Rattus norvegicus Acaa1a 3-ketoacyl-CoA thiolase A, peroxisomal [P21775]

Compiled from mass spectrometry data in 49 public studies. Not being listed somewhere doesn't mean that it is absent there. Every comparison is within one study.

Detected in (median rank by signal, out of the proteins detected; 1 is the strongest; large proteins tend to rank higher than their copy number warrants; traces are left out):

• primary hepatocytes	#79 of 2200 (1 study)
• liver	#160 of 3000 (14 studies, middle half 110 to 470)
• kidney	#350 of 2900 (5 studies, 240 to 3000)
• PC12 cells	#420 of 3600 (1 study)
• NR8383 cells	#640 of 6000 (1 study)
• bone marrow mesenchymal stromal cells	#800 of 7300 (1 study)
• INS-1E cells	#1100 of 6300 (2 studies, 660 to 1500)
• lung	#1100 of 5100 (3 studies, 1100 to 1500)
• spinal cord	#1100 of 4600 (2 studies, 990 to 1200)
• Sertoli cells	#1100 of 4400 (1 study)
• testis	#890 of 3000 (4 studies, 770 to 980)
• atrial cardiomyocytes	#1100 of 4400 (1 study)
• visual cortex	#780 of 1900 (1 study)
• spleen	#1000 of 2600 (1 study)
• cardiomyocytes	#1400 of 4700 (2 studies, 1200 to 1600)
• spermatids	#1500 of 4200 (1 study)
• heart	#1600 of 4100 (8 studies, middle half 1300 to 1900)
• lateral septum	#1700 of 3800 (1 study)
• heart left ventricle	#1700 of 3600 (2 studies, 1600 to 1900)
• brain	#1500 of 2800 (4 studies, 1300 to 2800)
• skeletal muscle	#1700 of 3400 (1 study)
• cardiomyocyte-neuron co-culture	#1500 of 2500 (1 study)
• submandibular gland	#2200 of 4700 (1 study)
• thymus	#2100 of 3800 (1 study)
• cerebral cortex	#2200 of 3900 (1 study)
• neurointermediate lobe of pituitary	#3100 of 7400 (2 studies, 2900 to 3300)
• frontal cortex	#2600 of 4800 (1 study)
• spermatocytes	#2500 of 4300 (1 study)

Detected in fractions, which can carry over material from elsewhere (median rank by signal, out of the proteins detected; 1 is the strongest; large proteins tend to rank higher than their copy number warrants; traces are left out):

• cardiomyocytes, membranes and myofilaments	#140 of 1500 (1 study)
• liver, microsomes	#630 of 5400 (1 study)
• INS-1E cells, membranes	#900 of 9300 (1 study)

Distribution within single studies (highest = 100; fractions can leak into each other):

• liver 100, kidney 29, testis 6, spleen 4, down to skeletal muscle 2
• kidney 100, testis 20, lung 17, skeletal muscle 8
• liver 100, kidney 46, testis 12, brain 7
• fractions of INS-1E cells: membranes 100, whole 57, nucleus 14, cytoplasm 2

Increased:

• liver of adult male Sprague-Dawley rats fed a standard diet | high-dose disulfiram vs control diet | 1.6-fold (n=8)

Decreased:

• cerebral arteries of spontaneously hypertensive rats vs cerebral arteries of Wistar Kyoto rats | spontaneously hypertensive vs normotensive Wistar Kyoto rats at 30 weeks | 2-fold (n=4)
• frontal cortex of 30-week-old rats | spontaneously hypertensive vs Wistar Kyoto rats, both 30 weeks old | 1.6-fold (n=4)
• hearts of young Sprague-Dawley rats, males and females pooled | doxorubicin vs saline | 1.6-fold (n=6)

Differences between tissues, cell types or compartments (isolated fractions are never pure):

• Rattus norvegicus | brain vs liver | 14-fold lower (n=3)
• Rattus norvegicus INS-1E cells | cytoplasm vs total lysate | 30-fold lower (n=3)
• Rattus norvegicus INS-1E cells | nucleus vs total lysate | 4.3-fold lower (n=3)
• Rattus norvegicus | kidney vs lung | 7.9-fold higher (n=8, technical repeats)
• Rattus norvegicus | kidney vs liver | 2.2-fold lower (n=3)
• Rattus norvegicus | liver vs brain | 37-fold higher (n=8, technical repeats)
• Rattus norvegicus | lung vs kidney | 6.4-fold lower (n=4)
• Rattus norvegicus | skeletal muscle vs liver, both fresh frozen | 27-fold lower (n=4)
• Rattus norvegicus | leg muscle vs kidney | 11-fold lower (n=4)
• Rattus norvegicus | testis vs liver, both fresh frozen | 11-fold lower (n=4)
• Rattus norvegicus | testis vs kidney | 5-fold lower (n=4)
• Rattus norvegicus | testis vs liver | 8.3-fold lower (n=3)